# Phospholipid transfer protein-like (LOC106583677), Salmo salar

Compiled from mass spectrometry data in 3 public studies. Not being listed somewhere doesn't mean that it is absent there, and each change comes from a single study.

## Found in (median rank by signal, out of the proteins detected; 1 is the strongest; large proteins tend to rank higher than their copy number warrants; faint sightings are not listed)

* blood plasma	#150 of 370 (1 study)
* blood serum	#220 of 440 (1 study)
* pituitary gland	#1400 of 9400 (1 study)
* telencephalon	#3400 of 9700 (1 study)
* medulla oblongata	#4600 of 9100 (1 study)
* optic tectum	#5200 of 9400 (1 study)
* cerebellum	#5300 of 9300 (1 study)